**Proteins in an AA amyloid fibril extract from the kidney of a domestic cat**

Amyloid fibrils were extracted post mortem from the frozen kidney of a domestic short hair cat from a shelter, which had systemic AA amyloidosis and was euthanized because of worsening renal failure. In AA amyloidosis, serum amyloid A, an acute-phase apolipoprotein made by the liver during chronic inflammation, misfolds and builds insoluble cross-beta fibrils in organs. The extract was made by collagenase digestion and repeated buffer washes to remove soluble tissue proteins, then water extraction of the fibril-rich pellet, so it is an enrichment and not a whole-tissue proteome.

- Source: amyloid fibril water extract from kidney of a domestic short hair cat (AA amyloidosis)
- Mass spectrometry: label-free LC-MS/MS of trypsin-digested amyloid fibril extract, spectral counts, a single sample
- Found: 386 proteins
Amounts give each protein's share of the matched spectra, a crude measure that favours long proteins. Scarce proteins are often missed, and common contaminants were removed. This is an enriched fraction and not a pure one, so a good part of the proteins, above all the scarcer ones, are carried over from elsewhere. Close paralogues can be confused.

SAA1 (Serum amyloid A protein): 5.1%; COL6A3 (Collagen type VI alpha 3 chain): 1.8%; APOA4 (Apolipoprotein A-IV): 1.7%; LAMA5 (Laminin subunit alpha 5): 1.2%; LAMB2 (Laminin subunit beta 2): 1%; ITIH4 (Inter-alpha-trypsin inhibitor heavy chain 4): 1%; LAMC1 (Laminin subunit gamma 1): 0.98%; HADHA (enoyl-CoA hydratase): 0.96%; FGG (Fibrinogen C-terminal domain-containing protein): 0.96%; FBN1 (Fibrillin 1): 0.94%; PZP (Pregnancy zone protein-like): 0.88%; SCP2 (Sterol carrier protein 2): 0.86%; ACTB (Actin, cytoplasmic 1): 0.86%; A0ABI7YU38 (C4a anaphylatoxin): 0.82%; COL6A2 (VWFA domain-containing protein): 0.8%; COL6A1 (VWFA domain-containing protein): 0.78%; FN1 (Fibronectin): 0.78%; ALB (Albumin): 0.76%; HSP90B1 (Histidine kinase/HSP90-like ATPase domain-containing protein): 0.76%; HSPG2 (Heparan sulfate proteoglycan 2): 0.74%; FASN (Fatty acid synthase): 0.72%; MYOF (C2 domain-containing protein): 0.67%; LRP2 (EGF-like domain-containing protein): 0.65%; MYH9 (Myosin-9): 0.63%; ATP5F1A (ATP synthase subunit alpha): 0.63%; ACOX3 (Acyl-coenzyme A oxidase): 0.63%; COL12A1 (Collagen type XII alpha 1 chain): 0.61%; C3 (Complement C3): 0.61%; ACOX2 (Acyl-coenzyme A oxidase): 0.59%.
A0ABI7YC12 (60 kDa heat shock protein, mitochondrial): 0.59%; ATP1A1 (Sodium/potassium-transporting ATPase subunit alpha): 0.59%; ATP5F1B (ATP synthase subunit beta): 0.59%; UQCRC2 (Ubiquinol-cytochrome c reductase core protein 2): 0.57%; MAOB (Amine oxidase): 0.57%; UMOD (Uromodulin): 0.57%; HSD17B4 (Hydroxysteroid 17-beta dehydrogenase 4): 0.55%; APOA1 (Apolipoprotein A-I): 0.53%; HSPA5 (78 kDa glucose-regulated protein): 0.53%; GC (Vitamin D-binding protein): 0.53%; HAO2 (FMN hydroxy acid dehydrogenase domain-containing protein): 0.53%; TKT (Transketolase): 0.51%; HBB (Hemoglobin subunit beta-A/B): 0.49%; VTN (SMB domain-containing protein): 0.47%; MPO (Myeloperoxidase): 0.47%; APOB (Vitellogenin domain-containing protein): 0.47%; A0ABI7XR57 (Ig-like domain-containing protein): 0.45%; A0A291NGS0 (IgA constant region): 0.45%; OGDH (2-oxoglutarate dehydrogenase complex component E1): 0.45%; NID1 (Nidogen 1): 0.43%; ADAMTS1 (Peptidase M12B domain-containing protein): 0.43%; TF (Serotransferrin): 0.43%; LAMB1 (Laminin subunit beta 1): 0.41%; P4HB (Protein disulfide-isomerase): 0.41%; MMP7 (Matrilysin): 0.41%; GLUD1 (Glutamate dehydrogenase 1, mitochondrial): 0.39%; VDAC2 (Non-selective voltage-gated ion channel VDAC1): 0.39%; PSAP (Prosaposin): 0.39%; C9 (Complement component C9): 0.39%.
TUBA1B (Tubulin alpha chain): 0.39%; A0A291NHF5 (IgG constant region): 0.37%; ACSL5 (Long-chain-fatty-acid--CoA ligase): 0.37%; TUBB4B (Tubulin beta chain): 0.37%; PDIA3 (Protein disulfide-isomerase): 0.37%; ANXA2 (Annexin): 0.37%; HADHB (Trifunctional enzyme subunit beta, mitochondrial): 0.37%; CNDP2 (Cytosolic non-specific dipeptidase): 0.35%; PDIA6 (Protein disulfide-isomerase A6): 0.35%; EZR (FERM domain-containing protein): 0.35%; FTL (Ferritin light chain): 0.35%; AP2A2 (AP-2 complex subunit alpha): 0.35%; ERP29 (Endoplasmic reticulum resident protein 29): 0.35%; ACTN1 (Actinin alpha 1): 0.33%; ASAH1 (Acid ceramidase): 0.33%; CLU (Clusterin): 0.33%; HBA (Hemoglobin subunit alpha): 0.31%; RBP4 (Retinol binding protein 4): 0.31%; FBLN5 (EGF-like domain-containing protein): 0.31%; GANAB (Glucosidase II alpha subunit): 0.31%; KRT38 (IF rod domain-containing protein): 0.31%; PLG (Plasminogen): 0.31%; SPIC (Metalloproteinase inhibitor 3): 0.29%; SDHA (Succinate dehydrogenase [ubiquinone] flavoprotein subunit, mitochondrial): 0.29%; DBT (Dihydrolipoamide acetyltransferase component of pyruvate dehydrogenase complex): 0.29%; A0ABI7WBK1 (Peptidase S1 domain-containing protein): 0.29%; COL4A1 (Collagen IV NC1 domain-containing protein): 0.29%; MAOA (Amine oxidase): 0.29%; CPNE3 (C2 domain-containing protein): 0.29%.
A0ABI7Y275 (Ig-like domain-containing protein): 0.27%; CLTC (Clathrin heavy chain): 0.27%; EEF1A1 (Elongation factor 1-alpha 1): 0.27%; COX4I1 (Cytochrome c oxidase subunit 4): 0.27%; LIPA (Lipase A, lysosomal acid type): 0.27%; NPNT (Nephronectin): 0.27%; CBLIF (FAD/NAD(P)-binding domain-containing protein): 0.27%; ACADVL (Very long-chain specific acyl-CoA dehydrogenase, mitochondrial): 0.25%; GREM1 (Gremlin-1): 0.25%; ANXA6 (Annexin): 0.25%; A0ABI7X9J1 (Enoyl-CoA hydratase, mitochondrial): 0.25%; ATP1B1 (Sodium/potassium-transporting ATPase subunit beta): 0.25%; AP2A1 (AP-2 complex subunit alpha): 0.25%; TNXB (Tenascin XB): 0.25%; ACO2 (Aconitate hydratase, mitochondrial): 0.25%; APOC1 (Apolipoprotein C-I): 0.25%; LRPAP1 (LDL receptor related protein associated protein 1): 0.25%; FLNA (Calponin-homology (CH) domain-containing protein): 0.25%; A2M (Alpha-2-macroglobulin): 0.22%; NUCB1 (Nucleobindin-1): 0.22%; C1QA (Complement C1q subcomponent subunit A): 0.22%; DPP4 (Dipeptidyl peptidase 4): 0.22%; GNB1 (G protein subunit beta 1): 0.22%; NAAA (N-acylethanolamine-hydrolyzing acid amidase): 0.22%; PCYOX1 (Prenylcysteine oxidase 1): 0.22%; OAT (Ornithine aminotransferase): 0.22%; IDH2 (Isocitrate dehydrogenase): 0.22%; COL4A3 (Collagen IV NC1 domain-containing protein): 0.22%; SFRP1 (Secreted frizzled-related protein 1): 0.2%.
PM20D2 (Xaa-Arg dipeptidase): 0.2%; FTH1 (Ferritin heavy chain): 0.2%; COL4A2 (Collagen IV NC1 domain-containing protein): 0.2%; ADIA (Adiponectin A): 0.2%; A0ABI7YUK7 (Histone H4): 0.2%; A0A291NH89 (Ig lambda variable): 0.2%; CRISPLD2 (LCCL domain-containing protein): 0.2%; ALDH3A2 (Aldehyde dehydrogenase): 0.2%; CES1 (Carboxylic ester hydrolase): 0.2%; PHB (Prohibitin): 0.2%; CALB1 (Calbindin): 0.2%; SLC25A4 (ADP/ATP translocase): 0.2%; NIPSNAP2 (NIPSNAP domain-containing protein): 0.2%; MDH2 (Malate dehydrogenase, mitochondrial): 0.2%; ALDH6A1 (methylmalonate-semialdehyde dehydrogenase (CoA acylating)): 0.2%; ANXA11 (Annexin): 0.2%; SERPINA4 (Serpin domain-containing protein): 0.18%; ALDH2 (Aldehyde dehydrogenase domain-containing protein): 0.18%; ANXA1 (Annexin): 0.18%; ATP5F1C (ATP synthase subunit gamma): 0.18%; TINAG (SMB domain-containing protein): 0.18%; MT-CO2 (Cytochrome c oxidase subunit 2): 0.18%; UGGT1 (UDP-glucose glycoprotein glucosyltransferase 1): 0.18%; ACSBG1 (Long-chain-fatty-acid--CoA ligase ACSBG1): 0.18%; CKAP4 (Cytoskeleton associated protein 4): 0.18%; ACAA1 (acetyl-CoA C-acetyltransferase): 0.18%; AMBP (Protein AMBP): 0.18%; GAPDH (Glyceraldehyde-3-phosphate dehydrogenase): 0.18%; MYH10 (Myosin heavy chain 10): 0.18%.
LAMP2 (Lysosome-associated membrane glycoprotein 2): 0.18%; A0ABI7W2T0 (Cathepsin D): 0.18%; LOC101094758 (H3 clustered histone 10): 0.18%; CYP4F3 (Cytochrome P450 family 4 subfamily F member 3): 0.18%; MFGE8 (Milk fat globule EGF and factor V/VIII domain containing): 0.18%; SORD (Sorbitol dehydrogenase): 0.16%; A0ABI7Y3E9 (Peptidyl-prolyl cis-trans isomerase): 0.16%; IARS2 (isoleucine--tRNA ligase): 0.16%; C8G (Complement C8 gamma chain): 0.16%; CES5A (Carboxylesterase 5A): 0.16%; ACSM1 (medium-chain acyl-CoA ligase): 0.16%; SLC25A3 (Solute carrier family 25 member 3): 0.16%; LAMC3 (Laminin subunit gamma 3): 0.16%; APMAP (Adipocyte plasma membrane-associated protein): 0.16%; RPN1 (Dolichyl-diphosphooligosaccharide--protein glycosyltransferase subunit 1): 0.16%; ALDH1L1 (10-formyltetrahydrofolate dehydrogenase): 0.16%; ETFA (Electron transfer flavoprotein subunit alpha, mitochondrial): 0.16%; CAT (Catalase): 0.16%; SDHB (Succinate dehydrogenase [ubiquinone] iron-sulfur subunit, mitochondrial): 0.16%; NDUFS1 (NADH-ubiquinone oxidoreductase 75 kDa subunit, mitochondrial): 0.16%; HACL1 (2-hydroxyacyl-CoA lyase): 0.16%; A0ABI8ASK9 (Carnitine palmitoyltransferase 1A): 0.16%; SBSPON (Somatomedin B and thrombospondin type 1 domain containing): 0.16%; NDUFS3 (NADH dehydrogenase [ubiquinone] iron-sulfur protein 3, mitochondrial): 0.16%; PHB2 (Prohibitin): 0.16%; AHCY (S-adenosyl-L-homocysteine hydrolase NAD binding domain-containing protein): 0.16%; UQCRB (Cytochrome b-c1 complex subunit 7): 0.14%; NIPSNAP1 (NIPSNAP domain-containing protein): 0.14%; LGALS1 (Galectin): 0.14%.
DAO (D-amino-acid oxidase): 0.14%; EFHD2 (EF-hand domain-containing protein): 0.14%; A1BG (Ig-like domain-containing protein): 0.14%; ITGB1 (Integrin beta-1): 0.14%; HSD11B1 (11-beta-hydroxysteroid dehydrogenase 1): 0.14%; COL4A5 (Collagen IV NC1 domain-containing protein): 0.14%; EMILIN1 (Elastin microfibril interfacer 1): 0.14%; PCCB (Propionyl-CoA carboxylase beta chain, mitochondrial): 0.14%; C1QC (C1q domain-containing protein): 0.14%; A0ABI7ZLH7 (Dynein light chain): 0.14%; CS (Citrate synthase): 0.14%; KNG1 (Cystatin kininogen-type domain-containing protein): 0.14%; LDHB (L-lactate dehydrogenase): 0.14%; HK1 (hexokinase): 0.14%; ABAT (4-aminobutyrate aminotransferase, mitochondrial): 0.14%; PIGR (Polymeric immunoglobulin receptor): 0.14%; ACSL1 (Long-chain-fatty-acid--CoA ligase): 0.14%; AP2B1 (AP complex subunit beta): 0.14%; C1R (complement subcomponent C1r): 0.14%; NDUFV1 (NADH dehydrogenase [ubiquinone] flavoprotein 1, mitochondrial): 0.14%; ENPEP (Aminopeptidase): 0.14%; HSPA9 (Stress-70 protein, mitochondrial): 0.14%; DLAT (Acetyltransferase component of pyruvate dehydrogenase complex): 0.14%; PRDX1 (Peroxiredoxin-1): 0.14%; EHHADH (Peroxisomal bifunctional enzyme): 0.14%; GSN (Gelsolin): 0.14%; MTCH2 (Mitochondrial carrier 2): 0.14%; PYROXD2 (Pyridine nucleotide-disulfide oxidoreductase domain-containing protein 2): 0.14%; ME3 (Malic enzyme): 0.14%.
H2BC4 (Histone H2B): 0.12%; WARS1 (Tryptophan--tRNA ligase, cytoplasmic): 0.12%; ATP5PD (ATP synthase subunit d, mitochondrial): 0.12%; AHSG (Alpha-2-HS-glycoprotein): 0.12%; CCL16 (C-C motif chemokine): 0.12%; CFH (Sushi domain-containing protein): 0.12%; CANX (Calnexin): 0.12%; PCK2 (phosphoenolpyruvate carboxykinase (GTP)): 0.12%; PGM1 (V-type proton ATPase subunit B, brain isoform): 0.12%; NT5C2 (Cytosolic purine 5'-nucleotidase): 0.12%; UQCRFS1 (Cytochrome b-c1 complex subunit Rieske, mitochondrial): 0.12%; KRT7 (Keratin, type II cytoskeletal 7): 0.12%; PYCR3 (Pyrroline-5-carboxylate reductase): 0.12%; TNFSF13 (THD domain-containing protein): 0.12%; GSTK1 (DSBA-like thioredoxin domain-containing protein): 0.12%; TLN1 (Talin 1): 0.12%; TMEM43 (Transmembrane protein 43): 0.12%; HSP90AA1 (Heat shock protein 90 alpha family class A member 1): 0.12%; KRT8 (Keratin, type II cytoskeletal 8): 0.12%; CRAT (Choline/carnitine acyltransferase domain-containing protein): 0.12%; VIM (Vimentin): 0.12%; ANXA3 (Annexin): 0.12%; ETFDH (Electron transfer flavoprotein-ubiquinone oxidoreductase): 0.12%; COL6A6 (VWFA domain-containing protein): 0.12%; DDOST (Dolichyl-diphosphooligosaccharide--protein glycosyltransferase 48 kDa subunit): 0.12%; AGXT (Alanine--glyoxylate aminotransferase): 0.12%; PPT1 (Palmitoyl-protein thioesterase 1): 0.12%; TGM2 (Protein-glutamine gamma-glutamyltransferase 2): 0.1%; KRT36 (IF rod domain-containing protein): 0.1%.
CCT4 (T-complex protein 1 subunit delta): 0.1%; A0ABI7W889 (Sushi domain-containing protein): 0.1%; LMNA (Lamin A/C): 0.1%; ACAT1 (Acetyl-CoA acetyltransferase, mitochondrial): 0.1%; PRELP (LRRNT domain-containing protein): 0.1%; MYL6B (Myosin light polypeptide 6): 0.1%; ADIPOQ (C1q domain-containing protein): 0.1%; A0ABI7X151 (Ig-like domain-containing protein): 0.1%; PLTP (Phospholipid transfer protein): 0.1%; H2AW (Histone H2A): 0.1%; SERPIND1 (Serpin domain-containing protein): 0.1%; RPN2 (Dolichyl-diphosphooligosaccharide--protein glycosyltransferase subunit 2): 0.1%; A0ABI7XRD6 (Ig-like domain-containing protein): 0.1%; GLNA1 (Globin A1): 0.1%; MFAP4 (Fibrinogen C-terminal domain-containing protein): 0.1%; SFXN1 (Sideroflexin-1): 0.1%; TPM1 (Tropomyosin 1): 0.1%; EFEMP1 (EGF-like domain-containing protein): 0.1%; F13A1 (Transglutaminase-like domain-containing protein): 0.1%; HIBADH (3-hydroxyisobutyrate dehydrogenase): 0.1%; HABP2 (Hyaluronan binding protein 2): 0.1%; PYGM (Plectin): 0.1%; KRT18 (IF rod domain-containing protein): 0.1%; ACTN4 (Actinin alpha 4): 0.1%; RDX (FERM domain-containing protein): 0.1%; CPB2 (Peptidase M14 domain-containing protein): 0.1%; SERPINC1 (Serpin family C member 1): 0.1%; QSOX1 (Sulfhydryl oxidase): 0.1%; ACAD9 (Acyl-CoA dehydrogenase family member 9): 0.1%.
C5 (Complement C5): 0.1%; AK6 (Joining chain of multimeric IgA and IgM): 0.1%; ACAA2 (Acetyl-CoA acyltransferase 2): 0.1%; AGRN (Agrin): 0.1%; SCARB2 (Scavenger receptor class B member 2): 0.1%; THBS1 (Thrombospondin 1): 0.1%; C6 (Complement component C6): 0.1%; GGT1 (Glutathione hydrolase): 0.1%; TUFM (Elongation factor Tu): 0.1%; AP2M1 (AP-2 complex subunit mu): 0.1%; NDUFA9 (NADH dehydrogenase [ubiquinone] 1 alpha subcomplex subunit 9, mitochondrial): 0.1%; NNT (proton-translocating NAD(P)(+) transhydrogenase): 0.1%; AKR1B1 (NADP-dependent oxidoreductase domain-containing protein): 0.082%; ECH1 (Enoyl-CoA hydratase 1): 0.082%; PC (pyruvate carboxylase): 0.082%; PFN1 (Profilin): 0.082%; A0ABI7Y1J8 (Ig-like domain-containing protein): 0.082%; LACTB2 (Endoribonuclease LACTB2): 0.082%; LAMP1 (Lysosome-associated membrane glycoprotein 1): 0.082%; COX5B (Cytochrome c oxidase subunit 5B, mitochondrial): 0.082%; A0ABI7Y279 (Cytochrome c oxidase subunit 6C): 0.082%; SERPINH1 (Serpin H1): 0.082%; ATP5PB (ATP synthase subunit b): 0.082%; S100A11 (Protein S100): 0.082%; COL4A4 (Collagen IV NC1 domain-containing protein): 0.082%; A0ABI8A8H2 (Cytochrome b-c1 complex subunit 6): 0.082%; ATP5MG (ATP synthase subunit g, mitochondrial): 0.082%; TAGLN (Transgelin): 0.082%; MANF (ADF-H domain-containing protein): 0.082%.
SLC25A11 (Solute carrier family 25 member 11): 0.082%; ACTC1 (Actin alpha cardiac muscle 1): 0.082%; HYOU1 (Hypoxia up-regulated protein 1): 0.082%; TGFBI (Transforming growth factor-beta-induced protein ig-h3): 0.082%; EFEMP2 (EGF-like domain-containing protein): 0.082%; PGK1 (Phosphoglycerate kinase): 0.082%; SPTBN1 (Spectrin beta chain): 0.082%; CYB5R3 (NADH-cytochrome b5 reductase): 0.082%; TUBB (Tubulin beta chain): 0.082%; PON1 (Paraoxonase): 0.082%; NCEH1 (Neutral cholesterol ester hydrolase 1): 0.082%; DLD (Dihydrolipoyl dehydrogenase): 0.082%; TXNDC5 (protein disulfide-isomerase): 0.082%; NDUFA8 (NADH dehydrogenase [ubiquinone] 1 alpha subcomplex subunit 8): 0.082%; LAMA2 (Laminin subunit alpha 2): 0.082%; ASPH (Aspartate beta-hydroxylase): 0.082%; NDUFS2 (NADH dehydrogenase [ubiquinone] iron-sulfur protein 2, mitochondrial): 0.082%; CCN1 (CCN family member 1): 0.082%; TINAGL1 (SMB domain-containing protein): 0.082%; LGALS3BP (Galectin-3-binding protein): 0.082%; GPX3 (Glutathione peroxidase): 0.082%; SAMM50 (POTRA domain-containing protein): 0.082%; TMED10 (GOLD domain-containing protein): 0.082%; PDZK1 (PDZ domain-containing protein): 0.082%; AGPS (Alkylglycerone-phosphate synthase): 0.082%; IVD (Isovaleryl-CoA dehydrogenase, mitochondrial): 0.082%; SUCLA2 (Succinate--CoA ligase): 0.082%; OXCT1 (Succinyl-CoA:3-ketoacid-coenzyme A transferase): 0.082%; NAPA (NSF attachment protein alpha): 0.061%.
A0ABI8AAP9 (Galectin): 0.061%; FAAH (fatty acid amide hydrolase): 0.061%; LOC101092274 (Acyl-CoA thioesterase 2): 0.061%; LOC101098145 (Dehydrogenase/reductase SDR family member 4): 0.061%; NTN4 (Netrin 4): 0.061%; A0ABI7ZWF6 (GTP-binding nuclear protein Ran): 0.061%; MAPK3 (Mitogen-activated protein kinase): 0.061%; A0ABI7ZT71 (ATPase inhibitor, mitochondrial): 0.061%; ANXA5 (Annexin): 0.061%; CAPZB (F-actin-capping protein subunit beta): 0.061%; CTNNA1 (Catenin alpha 1): 0.061%; CKMT1B (Creatine kinase U-type, mitochondrial): 0.061%; HARS2 (histidine--tRNA ligase): 0.061%; LDHA (L-lactate dehydrogenase): 0.061%; DLST (Dihydrolipoyllysine-residue succinyltransferase component of 2-oxoglutarate dehydrogenase complex, mitochondrial): 0.061%; ITIH1 (Inter-alpha-trypsin inhibitor heavy chain H1): 0.061%; SPTAN1 (Spectrin alpha, non-erythrocytic 1): 0.061%; NDUFS8 (NADH dehydrogenase [ubiquinone] iron-sulfur protein 8, mitochondrial): 0.061%; GCDH (Glutaryl-CoA dehydrogenase, mitochondrial): 0.061%; CALR (Calreticulin): 0.061%; RPS7 (Small ribosomal subunit protein eS7): 0.061%; Q7M3A4 (Serum amyloid A protein): 0.061%; CISD1 (CDGSH iron-sulfur domain-containing protein 2): 0.061%; A0A291NH33 (IgG lambda chain constant region): 0.061%; S100A8 (Protein S100): 0.061%; UQCRQ (Cytochrome b-c1 complex subunit 8): 0.061%; A0ABI7Y2M1 (60S ribosomal protein L6): 0.061%; IDH3A (Isocitrate dehydrogenase): 0.061%; MFAP2 (ShKT domain-containing protein): 0.061%.
RACK1 (Small ribosomal subunit protein RACK1): 0.061%; HADH (3-hydroxyacyl-CoA dehydrogenase): 0.061%; LANCL1 (Glutathione S-transferase LANCL1): 0.061%; HSPA8 (Heat shock protein family A (Hsp70) member 8): 0.061%; MME (Neprilysin): 0.061%; ILF2 (DZF domain-containing protein): 0.061%; PODXL (Podocalyxin): 0.061%; ERMP1 (Endoplasmic reticulum metallopeptidase 1): 0.061%; SLC25A13 (EF-hand domain-containing protein): 0.061%; LAMA1 (Laminin subunit alpha 1): 0.061%; LONP2 (Lon protease homolog 2, peroxisomal): 0.061%; AIFM1 (Apoptosis inducing factor mitochondria associated 1): 0.061%; IMMT (MICOS complex subunit MIC60): 0.061%; LOC101081885 (C-type lectin domain-containing protein): 0.061%; SSR4 (Translocon-associated protein subunit delta): 0.061%; VDAC3 (Non-selective voltage-gated ion channel VDAC3): 0.061%; A0ABI7VYA8 (ADP/ATP translocase): 0.061%; TUBA4A (Tubulin alpha chain): 0.061%; KRT85 (IF rod domain-containing protein): 0.061%; STOM (Band 7 domain-containing protein): 0.061%; EPCAM (Epithelial cell adhesion molecule): 0.061%; EGR2 (PDZ domain-containing protein): 0.061%; MMP1 (interstitial collagenase): 0.061%; ACTR3 (Actin related protein 3): 0.061%; PDHB (Pyruvate dehydrogenase E1 component subunit beta): 0.061%; HSD17B11 (Estradiol 17-beta-dehydrogenase 11): 0.061%; ATP5PO (ATP synthase peripheral stalk subunit OSCP, mitochondrial): 0.061%; NADK (2,4-dienoyl-CoA reductase 1): 0.061%; FARP1 (FERM, ARHGEF and pleckstrin domain-containing protein 1): 0.061%.
A0ABI7YC17 (10 kDa heat shock protein, mitochondrial): 0.061%; ATP6V1H (V-type proton ATPase subunit H): 0.061%; ATP6V1C1 (V-type proton ATPase subunit C): 0.061%; ADAMTS4 (A disintegrin and metalloproteinase with thrombospondin motifs 4): 0.061%; STT3A (Dolichyl-diphosphooligosaccharide--protein glycosyltransferase subunit STT3A): 0.061%; PPP1CA (Serine/threonine-protein phosphatase): 0.061%; TAGLN2 (Transgelin): 0.061%; GNPAT (Dihydroxyacetone phosphate acyltransferase): 0.061%; ANPEP (Aminopeptidase N): 0.061%.

Serum amyloid A leads the list. It is accompanied by proteins that commonly co-deposit with amyloid, including apolipoproteins A-IV and A-I, vitronectin, and basement-membrane components such as laminins, nidogen, perlecan (HSPG2) and collagen VI. Kidney proteins such as uromodulin and LRP2, mitochondrial enzymes and plasma proteins show that some tissue and blood material remains. The values are each protein's share of the total spectral counts, not absolute amounts, and the extract comes from a single animal.